**TGGT1_214770 Putative small GTP binding protein rab1a in Toxoplasma gondii**

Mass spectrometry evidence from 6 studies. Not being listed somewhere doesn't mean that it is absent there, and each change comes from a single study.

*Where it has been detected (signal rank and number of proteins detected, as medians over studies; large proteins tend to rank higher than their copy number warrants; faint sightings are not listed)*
• tachyzoites; rank 420 of 4400 (3 studies, 260 to 510)
• cultured cells; rank 520 of 2600 (1 study)

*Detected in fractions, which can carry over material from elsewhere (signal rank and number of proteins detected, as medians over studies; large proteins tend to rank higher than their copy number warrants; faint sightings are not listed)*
• tachyzoites, exosomes; rank 26 of 320 (1 study)
• tachyzoites, ectosomes; rank 46 of 230 (1 study)

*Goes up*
• cultured human cells | Toxoplasma gondii infection vs uninfected | quantified only in infected (n=6)